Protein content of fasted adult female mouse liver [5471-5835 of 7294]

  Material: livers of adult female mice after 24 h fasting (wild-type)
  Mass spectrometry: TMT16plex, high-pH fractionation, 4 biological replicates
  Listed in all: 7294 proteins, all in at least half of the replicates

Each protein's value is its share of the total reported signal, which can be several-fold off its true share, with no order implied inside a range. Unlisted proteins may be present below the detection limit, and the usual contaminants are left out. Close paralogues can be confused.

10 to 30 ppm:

  2410004B18Rik
  2900026A02Rik
  Abhd10
  Ablim2
  Abracl
  Ackr1
  Afap1l2
  Aff4
  Ak1
  Akr1b10
  Anapc5
  Ankrd46
  Antkmt
  Ap1g2
  Ap5m1
  Apoc4
  Apol9a
  Arhgap26
  Arhgef26
  Arhgef6
  Armcx3
  Arnt
  Asah2
  Asb13
  Atf6
  Atp11b
  Atp6v1f
  Atpsckmt
  Atxn3
  Avl9
  Bcl2l1
  Bcl7b
  Bmal1
  Braf
  C1qtnf1
  Ca5b
  Calcoco1
  Camp
  Camsap1
  Camsap2
  Card6
  Casp8ap2
  Cav1
  Cbx5
  Ccm2
  Ccnt1
  Cdc42ep1
  Cdk18
  Cdkal1
  Cep152
  Chsy3
  Cldn1
  Cmc4
  Cmip
  Col3a1
  Commd8
  Cradd
  Crbn
  Crym
  Cstf2t
  Ctsk
  Cxxc1
  Cyria
  Cyth1
  Dapk2
  Dbn1
  Dcaf6
  Dctpp1
  Ddx31
  Dennd1b
  Dgat2
  Dnajb14
  Dnajc17
  Dnmbp
  Dohh
  Dpagt1
  Dqx1
  Dse
  Dtd1
  Dyrk1a
  Ear2
  Ebag9
  Edem2
  Efcab6
  Ehbp1
  Ell
  Elovl1
  Emc6
  Enpp5
  Entpd2
  Ep300
  Ep400
  Epn2
  Ercc6
  Erg28
  Ext2
  Eya3
  F8a1
  Fam20a
  Fancd2
  Fbxl15
  Fbxl8
  Fbxo7
  Fbxw11
  Fem1aa/Fem1al/Fem1c
  Fez2
  Fgd2
  Flt4
  Foxo1
  Gab1
  Galc
  Galnt4
  Gatd1
  Gbp1
  Gcfc2
  Ggps1
  Gigyf1
  Glmn
  Glmp
  Glrx2
  Glt1d1
  Gm5414
  Gng5
  Gprc5c
  Grk6
  Grtp1
  Gtf2e2
  Gtpbp10
  H2-Aa
  H2bc26/H2bu2
  Hamp/Hamp2
  Hfe
  Hgsnat
  Hikeshi
  Hps5
  Hs2st1
  Hs6st1
  Hycc2
  Igfbp3
  Ighv1-4
  Ighv1-5
  Ighv9-3
  Igkv16-104
  Igkv4-63
  Igkv5-48
  Igkv6-32
  Igkv8-30
  Il18
  Impa2
  Ipmk
  Ipo8
  Ireb2
  Irf2bpl
  Kdr
  Khdc4
  Kras
  Leo1
  Lipt2
  Lrp4
  Lrrc20
  Lrriq1
  Lsm8
  Ltbp4
  Lyar
  Map2k6
  Mapkap1
  Mcl1
  Mcm7
  Med14
  Med24
  Mfge8
  Mmp9
  Mphosph8
  Mpv17
  Mrc2
  Mrfap1
  Mrpl14
  Mrpl34
  Msrb2
  Msrb3
  Mt1
  Mta3
  Mtg1
  Mthfr
  Mthfsd
  Myadm
  Myo15a
  Mzb1
  N4bp2
  Naa11
  Naaa
  Nat1/Nat3
  Nckap1l
  Ncoa2
  Ndc1
  Nde1
  Nek1
  Nenf
  Nfrkb
  Nipal1
  Noc3l
  Nol7
  Nom1
  Nop53
  Nos1ap
  Npr1
  Nr2c2ap
  Nsmce3
  Nudt16l1
  Nup43
  Nxf3
  Oit3
  P01638, Ig kappa chain V-V region L6
  P10404, MLV-related proviral Env polyprotein
  Pank4
  Pcmtd2
  Pcnt
  Pcsk5
  Pdcd7
  Pdcl
  Pde3a
  Pex12
  Pex2
  Phc2
  Phf6
  Phlda1
  Phlpp1
  Pla1a
  Pla2g7
  Plekhf1
  Plscr2
  Polg2
  Pop7
  Ppp2r2d
  Prcc
  Prepl
  Prex2
  Prkag2
  Prmt9
  Proz
  Ptpn21
  Ptprg
  Pycr2
  Q80X32, UPF0461 protein C5orf24 homolog
  Q91WD4, UPF0415 protein C7orf25 homolog
  Q922M7, Ashwin
  Rab11fip1
  Rab27a
  Rab3ip
  Rab8b
  Rap2b
  Rapgef6
  Rasa3
  Rassf8
  Rchy1
  Rdh1
  Retreg1
  Rfc3
  Rft1
  Rgl2
  Rnf113a2
  Rnf121
  Rnf25
  Rpf1
  Rps6ka5
  Rsf1
  Rtkn
  S100a10
  Samd4b
  Scaf11
  Sdhaf4
  Sec11c
  Senp3
  Senp7
  Serpina1e
  Sgsm3
  Sh3bp1
  Sipa1l1
  Sirpa
  Slc12a9
  Slc15a4
  Slc40a1
  Smad2
  Smg8
  Snx15
  Sort1
  Spin1
  Spty2d1
  Srbd1
  Stim2
  Ston2
  Stra6l
  Sumf2
  Supt4h1a/Supt4h1b
  Surf6
  Szrd1
  Taf10
  Taf4
  Tanc1
  Tasor2
  Tbc1d8
  Tbl1xr1
  Tdrp
  Tesk2
  Thada
  Themis2
  Thoc7
  Timd4
  Timp3
  Tm4sf4
  Tmed1
  Tmem160
  Tmem222
  Tmem223
  Tmem230
  Tmem254
  Tmem62
  Tmem63b
  Tmem68
  Tmem9
  Tnfaip1
  Tnfaip8
  Tpcn1
  Tpst2
  Traf6
  Trafd1
  Trappc2b
  Treml1
  Trex1
  Trim12c
  Trim30a
  Trub2
  Tspan4
  Tspan8
  Tspan9
  Ttc27
  Tti1
  Ttyh2
  Tubb3
  Tubgcp3
  Tvp23b
  Ube2v1
  Uqcc1
  Uqcc5
  Urb1
  Uri1
  Usf2
  Uvrag
  Vmp1
  Vti1a
  Wac
  Wdr4
  Wdr73
  Wdr77
  Whamm
  Wipi1
  Yif1a
  Yrdc
  Zer1
  Zfp91
  Zmiz1
  Znf219
  Znf24
  Znf318
  Zrsr2-ps1